C6TEP8 – hydroxymethylbilane synthase in Glycine max

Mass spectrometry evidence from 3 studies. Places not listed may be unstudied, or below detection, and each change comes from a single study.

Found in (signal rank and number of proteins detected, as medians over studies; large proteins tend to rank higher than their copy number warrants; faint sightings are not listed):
• leaf  no. 1000 of 1800 (1 study)
• seed  no. 2000 of 3500 (1 study)
• alternative protein food  no. 2600 of 4300 (1 study)